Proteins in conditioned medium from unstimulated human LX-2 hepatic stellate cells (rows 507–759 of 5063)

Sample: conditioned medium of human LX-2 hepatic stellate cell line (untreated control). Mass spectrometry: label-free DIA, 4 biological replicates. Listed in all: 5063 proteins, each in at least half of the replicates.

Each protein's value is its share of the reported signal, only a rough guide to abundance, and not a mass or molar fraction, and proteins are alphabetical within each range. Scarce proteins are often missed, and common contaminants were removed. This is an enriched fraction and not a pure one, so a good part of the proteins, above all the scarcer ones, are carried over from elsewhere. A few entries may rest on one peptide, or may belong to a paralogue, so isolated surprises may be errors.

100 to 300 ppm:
AARS1 (Alanine--tRNA ligase, cytoplasmic)	usual location: cytoplasm and nucleus
ABI3BP (Target of Nesh-SH3)	usual location: secreted
ACTR1A (Alpha-centractin)	usual location: cytoplasm and cytoskeleton
ADAM10 (Disintegrin and metalloproteinase domain-containing protein 10)	usual location: cell membrane and Golgi
ADAM9 (Disintegrin and metalloproteinase domain-containing protein 9)	usual location: cell membrane and secreted
ADISSP (Adipose-secreted signaling protein)	usual location: secreted
AKAP12 (A-kinase anchor protein 12)	usual location: cytoplasm and cell cortex
ALCAM (CD166 antigen)	usual location: cell membrane and cell projection
ALDOC (Fructose-bisphosphate aldolase C)
AP2B1 (AP-2 complex subunit beta)	usual location: cell membrane and membrane
AP2M1 (AP-2 complex subunit mu)	usual location: cell membrane and membrane
APEH (Acylamino-acid-releasing enzyme)	usual location: cytoplasm
API5 (Apoptosis inhibitor 5)	usual location: nucleus and cytoplasm
ARCN1 (Coatomer subunit delta)	usual location: cytoplasm and Golgi
ARHGAP35 (Rho GTPase-activating protein 35)	usual location: cytoplasm and cytoskeleton
ARID1A (AT-rich interactive domain-containing protein 1A)	usual location: nucleus
ARL3 (ADP-ribosylation factor-like protein 3)	usual location: Golgi and cytoplasm
ARPC1A (Actin-related protein 2/3 complex subunit 1A)	usual location: cytoplasm and cytoskeleton
ATP1A1 (Sodium/potassium-transporting ATPase subunit alpha-1)	usual location: cell membrane and basolateral cell membrane
ATP5F1A (ATP synthase F(1) complex subunit alpha, mitochondrial)	usual location: mitochondrion and cell membrane
ATP6AP2 (Renin receptor)	usual location: endoplasmic reticulum and lysosome
ATP6V1B2 (V-type proton ATPase subunit B, brain isoform)	usual location: apical cell membrane and melanosome
B4GALT1 (Beta-1,4-galactosyltransferase 1)	usual location: Golgi and cell membrane
BANF1 (Barrier-to-autointegration factor)	usual location: nucleus and chromosome
BLMH (Bleomycin hydrolase)	usual location: cytoplasm and cytoplasmic granule
BOLA2 (BolA-like protein 2)	usual location: cytoplasm and nucleus
BUB3 (Mitotic checkpoint protein BUB3)	usual location: nucleus and chromosome
CALD1 (Caldesmon)	usual location: cytoplasm and cytoskeleton
CAPN2 (Calpain-2 catalytic subunit)	usual location: cytoplasm and cell membrane
CAPRIN1 (Caprin-1)	usual location: cytoplasm and cytoplasmic ribonucleoprotein granule
CAPZA2 (F-actin-capping protein subunit alpha-2)
CAST (Calpastatin)
CBX1 (Chromobox protein homolog 1)	usual location: nucleus
CBX5 (Chromobox protein homolog 5)	usual location: nucleus and chromosome
CCN1 (CCN family member 1)	usual location: secreted
CDC37 (Hsp90 co-chaperone Cdc37)	usual location: cytoplasm
CDK1 (Cyclin-dependent kinase 1)	usual location: nucleus and cytoplasm
CFL2 (Cofilin-2)	usual location: nucleus and cytoplasm
CHRDL1 (Chordin-like protein 1)	usual location: secreted
CMPK1 (UMP-CMP kinase)	usual location: nucleus and cytoplasm
CNDP2 (Cytosolic non-specific dipeptidase)	usual location: cytoplasm
COL5A1 (Collagen alpha-1(V) chain)	usual location: secreted and extracellular space
COPB1 (Coatomer subunit beta)	usual location: cytoplasm and Golgi
COPB2 (Coatomer subunit beta')	usual location: cytoplasm and cytosol
COPE (Coatomer subunit epsilon)	usual location: cytoplasm and Golgi
CORO1B (Coronin-1B)	usual location: cytoplasm and cytoskeleton
CRKL (Crk-like protein)
CS (Citrate synthase, mitochondrial)	usual location: mitochondrion
CSNK2B (Casein kinase II subunit beta)	usual location: nucleus
CSRP1 (Cysteine and glycine-rich protein 1)	usual location: nucleus
CTNNA1 (Catenin alpha-1)	usual location: cytoplasm and cytoskeleton
CTSA (Lysosomal protective protein)	usual location: lysosome
CTSV (Cathepsin L2)	usual location: lysosome
DBN1 (Drebrin)	usual location: cytoplasm and cell projection
DCTN2 (Dynactin subunit 2)	usual location: cytoplasm and cytoskeleton
DHX9 (ATP-dependent RNA helicase A)	usual location: nucleus and nucleoplasm
DKK1 (Dickkopf-related protein 1)	usual location: secreted
DLD (Dihydrolipoyl dehydrogenase, mitochondrial)	usual location: mitochondrion and nucleus
EFEMP1 (EGF-containing fibulin-like extracellular matrix protein 1)	usual location: secreted and extracellular space
EFTUD2 (116 kDa U5 small nuclear ribonucleoprotein component)	usual location: nucleus
EHD1 (EH domain-containing protein 1)	usual location: recycling endosome membrane and early endosome membrane
EIF2S3 (Eukaryotic translation initiation factor 2 subunit 3)	usual location: cytoplasm and cytosol
EIF3C (Eukaryotic translation initiation factor 3 subunit C)	usual location: cytoplasm
EIF4A3 (Eukaryotic initiation factor 4A-III)	usual location: nucleus and cytoplasm
EIF4H (Eukaryotic translation initiation factor 4H)	usual location: cytoplasm and perinuclear region
ELOB (Elongin-B)	usual location: nucleus
ENO2 (Gamma-enolase)	usual location: cytoplasm and cell membrane
EWSR1 (RNA-binding protein EWS)	usual location: nucleus and cytoplasm
FAU (Ubiquitin-like FUBI-ribosomal protein eS30 fusion protein)	usual location: cytoplasm and nucleus
FEN1 (Flap endonuclease 1)	usual location: nucleus and nucleolus
FKBP10 (Peptidyl-prolyl cis-trans isomerase FKBP10)	usual location: endoplasmic reticulum
FKBP2 (Peptidyl-prolyl cis-trans isomerase FKBP2)	usual location: endoplasmic reticulum
FUBP1 (Far upstream element-binding protein 1)	usual location: nucleus
FUCA1 (Tissue alpha-L-fucosidase)	usual location: lysosome
GABARAPL2 (Gamma-aminobutyric acid receptor-associated protein-like 2)	usual location: cytoplasmic vesicle and autophagosome
GALNT2 (Polypeptide N-acetylgalactosaminyltransferase 2)	usual location: Golgi and secreted
GBE1 (1,4-alpha-glucan-branching enzyme)
GDI1 (Rab GDP dissociation inhibitor alpha)	usual location: cytoplasm and Golgi
GFAP (Isoform of P14136, Glial fibrillary acidic protein)
GLOD4 (Glyoxalase domain-containing protein 4)	usual location: mitochondrion
GMFB (Glia maturation factor beta)
GNS (N-acetylglucosamine-6-sulfatase)	usual location: lysosome
GOT2 (Aspartate aminotransferase, mitochondrial)	usual location: mitochondrion and cell membrane
GPC1 (Glypican-1)	usual location: cell membrane and endosome
GTF3C4 (General transcription factor 3C polypeptide 4)	usual location: nucleus
HK1 (Hexokinase-1)	usual location: mitochondrion and cytoplasm
HLA-G (HLA class I histocompatibility antigen, alpha chain G)	usual location: cell membrane and endoplasmic reticulum
HMGB2 (High mobility group protein B2)	usual location: nucleus and chromosome
HMGCS1 (Hydroxymethylglutaryl-CoA synthase, cytoplasmic)	usual location: cytoplasm
HNRNPA3 (Heterogeneous nuclear ribonucleoprotein A3)	usual location: nucleus
HNRNPU (Heterogeneous nuclear ribonucleoprotein U)	usual location: nucleus and chromosome
HPRT1 (Hypoxanthine-guanine phosphoribosyltransferase)	usual location: cytoplasm
HSPG2 (Basement membrane-specific heparan sulfate proteoglycan core protein)	usual location: secreted and extracellular space
HTRA1 (Serine protease HTRA1)	usual location: cell membrane and secreted
IMPDH2 (Inosine-5'-monophosphate dehydrogenase 2)	usual location: cytoplasm and nucleus
IPO7 (Importin-7)	usual location: cytoplasm and nucleus
IPO9 (Importin-9)	usual location: cytoplasm and nucleus
ITGB1 (Integrin beta-1)	usual location: cell membrane and cell projection
LAMB1 (Laminin subunit beta-1)	usual location: secreted and extracellular space
LCP1 (Plastin-2)	usual location: cytoplasm and cytoskeleton
LMAN2 (Vesicular integral-membrane protein VIP36)	usual location: endoplasmic reticulum and Golgi
LOX (Protein-lysine 6-oxidase)	usual location: secreted and extracellular space
LRRC59 (Leucine-rich repeat-containing protein 59)	usual location: microsome membrane and endoplasmic reticulum
LSM3 (U6 snRNA-associated Sm-like protein LSm3)	usual location: nucleus
LTA4H (Leukotriene A-4 hydrolase)	usual location: cytoplasm
LUM (Lumican)	usual location: secreted and extracellular space
MAGOH/MAGOHB (Protein mago nashi homolog)	usual location: nucleus and cytoplasm
MAP1LC3B2/MAP1LC3B (Microtubule-associated protein 1 light chain 3 beta 2)	usual location: cytoplasmic vesicle and autophagosome membrane
MAPK1 (Mitogen-activated protein kinase 1)	usual location: cytoplasm and cytoskeleton
MAT2B (Methionine adenosyltransferase 2 subunit beta)
MCM2 (DNA replication licensing factor MCM2)	usual location: nucleus and chromosome
MINPP1 (Multiple inositol polyphosphate phosphatase 1)	usual location: endoplasmic reticulum and secreted
MMP19 (Matrix metalloproteinase-19)	usual location: secreted and extracellular space
MTHFD1 (C-1-tetrahydrofolate synthase, cytoplasmic)	usual location: cytoplasm
MVP (Major vault protein)	usual location: cytoplasm and nucleus
MYDGF (Myeloid-derived growth factor)	usual location: secreted and endoplasmic reticulum
MYG1 (MYG1 exonuclease)	usual location: nucleus and nucleoplasm
NAMPT (Nicotinamide phosphoribosyltransferase)	usual location: nucleus and cytoplasm
NARS1 (Asparagine--tRNA ligase, cytoplasmic)	usual location: cytoplasm
NBL1 (Neuroblastoma suppressor of tumorigenicity 1)	usual location: secreted
NIBAN2 (Protein Niban 2)	usual location: cytoplasm and cytosol
NNMT (Nicotinamide N-methyltransferase)	usual location: cytoplasm
NRP1 (Neuropilin-1)	usual location: secreted and mitochondrion
OLA1 (Obg-like ATPase 1)	usual location: cytoplasm and nucleus
PAFAH1B1 (Platelet-activating factor acetylhydrolase IB subunit beta)	usual location: cytoplasm and cytoskeleton
PAFAH1B2 (Platelet-activating factor acetylhydrolase IB subunit alpha2)	usual location: cytoplasm
PAFAH1B3 (Platelet-activating factor acetylhydrolase IB subunit alpha1)	usual location: cytoplasm
PAICS (Bifunctional phosphoribosylaminoimidazole carboxylase/phosphoribosylaminoimidazole succinocarboxamide synthetase)
PAM (Peptidyl-glycine alpha-amidating monooxygenase)	usual location: cytoplasmic vesicle and secretory vesicle membrane
PARP1 (Poly [ADP-ribose] polymerase 1)	usual location: chromosome and nucleus
PCBP1 (Poly(rC)-binding protein 1)	usual location: nucleus and cytoplasm
PCBP2 (Poly(rC)-binding protein 2)	usual location: nucleus and cytoplasm
PCDHB16 (Protocadherin beta-16)	usual location: membrane
PDCD5 (Programmed cell death protein 5)
PDCD6IP (Programmed cell death 6-interacting protein)	usual location: cytoplasm and cytosol
PDGFC (Platelet-derived growth factor C)	usual location: cytoplasm and cytosol
PDIA4 (Protein disulfide-isomerase A4)	usual location: endoplasmic reticulum and melanosome
PDLIM5 (PDZ and LIM domain protein 5)	usual location: postsynaptic density and presynapse
PFDN5 (Prefoldin subunit 5)	usual location: nucleus and cytoplasm
PFKP (ATP-dependent 6-phosphofructokinase, platelet type)	usual location: cytoplasm
PFN2 (Profilin-2)	usual location: cytoplasm and cytoskeleton
PGLS (6-phosphogluconolactonase)	usual location: cytoplasm
PIN1 (Peptidyl-prolyl cis-trans isomerase NIMA-interacting 1)	usual location: nucleus and cytoplasm
PITPNB (Phosphatidylinositol transfer protein beta isoform)	usual location: Golgi and endoplasmic reticulum
PLAT (Tissue-type plasminogen activator)	usual location: secreted and extracellular space
PLBD2 (Putative phospholipase B-like 2)	usual location: lysosome
PLEC (Plectin)	usual location: cytoplasm and cytoskeleton
PLOD3 (Multifunctional procollagen lysine hydroxylase and glycosyltransferase LH3)	usual location: rough endoplasmic reticulum and endoplasmic reticulum
PNP (Purine nucleoside phosphorylase)	usual location: cytoplasm
PODXL (Podocalyxin)	usual location: apical cell membrane and cell projection
PPM1B (Protein phosphatase 1B)	usual location: cytoplasm and cytosol
PRKACA (cAMP-dependent protein kinase catalytic subunit alpha)	usual location: cytoplasm and cell membrane
PROCR (Endothelial protein C receptor)	usual location: membrane
PSAT1 (Phosphoserine aminotransferase)
PSMA2 (Proteasome subunit alpha type-2)	usual location: cytoplasm and nucleus
PSMA5 (Proteasome subunit alpha type-5)	usual location: cytoplasm and nucleus
PSMB3 (Proteasome subunit beta type-3)	usual location: cytoplasm and nucleus
PSMB4 (Proteasome subunit beta type-4)	usual location: cytoplasm and nucleus
PSMB5 (Proteasome subunit beta type-5)	usual location: cytoplasm and nucleus
PSMB7 (Proteasome subunit beta type-7)	usual location: cytoplasm and nucleus
PSMC3 (26S proteasome regulatory subunit 6A)	usual location: cytoplasm and nucleus
PSMD11 (26S proteasome non-ATPase regulatory subunit 11)	usual location: nucleus and cytoplasm
PSMD8 (26S proteasome non-ATPase regulatory subunit 8)
PTBP1 (Polypyrimidine tract-binding protein 1)	usual location: nucleus
PTGR1 (Prostaglandin reductase 1)	usual location: cytoplasm
PTK7 (Inactive tyrosine-protein kinase 7)	usual location: membrane and cell junction
PTPRK (Receptor-type tyrosine-protein phosphatase kappa)	usual location: cell junction and adherens junction
PYGB (Glycogen phosphorylase, brain form)
QARS1 (Glutamine--tRNA ligase)	usual location: cytoplasm and cytosol
RAB5C (Ras-related protein Rab-5C)	usual location: cell membrane and early endosome membrane
RANBP1 (Ran-specific GTPase-activating protein)
RANGAP1 (Ran GTPase-activating protein 1)	usual location: cytoplasm and nucleus
RARS1 (Arginine--tRNA ligase, cytoplasmic)	usual location: cytoplasm and cytosol
RBBP4 (Histone-binding protein RBBP4)	usual location: nucleus and chromosome
RBM8A (RNA-binding protein 8A)	usual location: nucleus and cytoplasm
RECQL (ATP-dependent DNA helicase Q1)	usual location: nucleus
REXO2 (Oligoribonuclease, mitochondrial)	usual location: mitochondrion and cytoplasm
RNH1 (Ribonuclease inhibitor)	usual location: cytoplasm and nucleus
RPE (Ribulose-phosphate 3-epimerase)
RPL14 (Large ribosomal subunit protein eL14)	usual location: cytoplasm
RPL18 (Large ribosomal subunit protein eL18)	usual location: cytoplasm and cytosol
RPL26 (Large ribosomal subunit protein uL24)	usual location: cytoplasm
RPL27 (Large ribosomal subunit protein eL27)	usual location: cytoplasm and cytosol
RPL29 (Large ribosomal subunit protein eL29)	usual location: cytoplasm
RPL3 (Large ribosomal subunit protein uL3)	usual location: nucleus and nucleolus
RPL34 (Large ribosomal subunit protein eL34)	usual location: cytoplasm and cytosol
RPL4 (Large ribosomal subunit protein uL4)	usual location: cytoplasm
RPL5 (Large ribosomal subunit protein uL18)	usual location: cytoplasm and nucleus
RPL6 (Large ribosomal subunit protein eL6)	usual location: cytoplasm and cytosol
RPN2 (Dolichyl-diphosphooligosaccharide--protein glycosyltransferase subunit 2)	usual location: endoplasmic reticulum
RPRD1B (Regulation of nuclear pre-mRNA domain-containing protein 1B)	usual location: nucleus
RPS10 (Small ribosomal subunit protein eS10)	usual location: cytoplasm and nucleus
RPS12 (Small ribosomal subunit protein eS12)	usual location: cytoplasm and nucleus
RPS14 (Small ribosomal subunit protein uS11)	usual location: cytoplasm and nucleus
RPS15A (Small ribosomal subunit protein uS8)	usual location: cytoplasm and nucleus
RPS16 (Small ribosomal subunit protein uS9)	usual location: cytoplasm and nucleus
RPS18 (Small ribosomal subunit protein uS13)	usual location: cytoplasm
RPS19 (Small ribosomal subunit protein eS19)	usual location: cytoplasm and nucleus
RPS2 (Small ribosomal subunit protein uS5)	usual location: cytoplasm and nucleus
RPS21 (Small ribosomal subunit protein eS21)	usual location: cytoplasm and cytosol
RPS26 (Small ribosomal subunit protein eS26)	usual location: cytoplasm and cytosol
RPS28 (Small ribosomal subunit protein eS28)	usual location: cytoplasm and cytosol
RPS6 (Small ribosomal subunit protein eS6)	usual location: cytoplasm and nucleus
RPS9 (Small ribosomal subunit protein uS4)	usual location: cytoplasm and nucleus
RSU1 (Ras suppressor protein 1)
RUVBL1 (RuvB-like 1)	usual location: nucleus and nucleoplasm
SARNP (SAP domain-containing ribonucleoprotein)	usual location: nucleus
SCG2 (Secretogranin-2)	usual location: secreted
SEC22B (Vesicle-trafficking protein SEC22b)	usual location: endoplasmic reticulum and Golgi
SEC23A (Protein transport protein Sec23A)	usual location: cytoplasmic vesicle and copii-coated vesicle membrane
SEPTIN7 (Septin-7)	usual location: cytoplasm and chromosome
SEPTIN9 (Septin-9)	usual location: cytoplasm and cytoskeleton
SERPINF1 (Pigment epithelium-derived factor)	usual location: secreted and melanosome
SF1 (Splicing factor 1)	usual location: nucleus
SF3A1 (Splicing factor 3A subunit 1)	usual location: nucleus
SF3B2 (Splicing factor 3B subunit 2)	usual location: nucleus
SF3B3 (Splicing factor 3B subunit 3)	usual location: nucleus
SFRP1 (Secreted frizzled-related protein 1)	usual location: secreted
SHMT2 (Serine hydroxymethyltransferase, mitochondrial)	usual location: mitochondrion and cytoplasm
SMS (Spermine synthase)
SND1 (Staphylococcal nuclease domain-containing protein 1)	usual location: cytoplasm and nucleus
SNRNP200 (U5 small nuclear ribonucleoprotein 200 kDa helicase)	usual location: nucleus
SNRNP70 (U1 small nuclear ribonucleoprotein 70 kDa)	usual location: nucleus and nucleoplasm
SNU13 (NHP2-like protein 1)	usual location: nucleus and nucleolus
SOD3 (Extracellular superoxide dismutase [Cu-Zn])	usual location: secreted and extracellular space
SPTBN1 (Spectrin beta chain, non-erythrocytic 1)	usual location: cytoplasm and cytoskeleton
SRI (Sorcin)	usual location: cytoplasm and sarcoplasmic reticulum membrane
SRP19 (Signal recognition particle 19 kDa protein)	usual location: cytoplasm and nucleus
SRSF1 (Serine/arginine-rich splicing factor 1)	usual location: cytoplasm and nucleus
SRSF7 (Serine/arginine-rich splicing factor 7)	usual location: nucleus and cytoplasm
SSRP1 (FACT complex subunit SSRP1)	usual location: nucleus and nucleolus
STX7 (Syntaxin-7)	usual location: early endosome membrane
TCEA1 (Transcription elongation factor A protein 1)	usual location: nucleus
TFG (Protein TFG)	usual location: endoplasmic reticulum
TFRC (Transferrin receptor protein 1)	usual location: cell membrane and melanosome
TMPO (Lamina-associated polypeptide 2, isoforms beta/gamma)	usual location: nucleus and cytoplasm
TOP1 (DNA topoisomerase 1)	usual location: nucleus and nucleolus
TSKU (Tsukushi)	usual location: secreted
TUFM (Elongation factor Tu, mitochondrial)	usual location: mitochondrion
TWF1 (Twinfilin-1)	usual location: cytoplasm and cytoskeleton
TWSG1 (Twisted gastrulation protein homolog 1)	usual location: secreted
U2AF2 (Splicing factor U2AF 65 kDa subunit)	usual location: nucleus
UBAC2 (Ubiquitin-associated domain-containing protein 2)	usual location: endoplasmic reticulum
UBE2I (SUMO-conjugating enzyme UBC9)	usual location: nucleus and cytoplasm
UBE2K (Ubiquitin-conjugating enzyme E2 K)	usual location: cytoplasm
UBQLN1 (Ubiquilin-1)	usual location: cytoplasm and nucleus
UFD1 (Ubiquitin recognition factor in ER-associated degradation protein 1)	usual location: nucleus and cytoplasm
UFM1 (Ubiquitin-fold modifier 1)	usual location: nucleus and cytoplasm
UGP2 (UTP--glucose-1-phosphate uridylyltransferase)	usual location: cytoplasm
VAPA (Vesicle-associated membrane protein-associated protein A)	usual location: endoplasmic reticulum and cell membrane
VASN (Vasorin)	usual location: membrane and secreted
WARS1 (Tryptophan--tRNA ligase, cytoplasmic)	usual location: cytoplasm
YBX1 (Y-box-binding protein 1)	usual location: cytoplasm and nucleus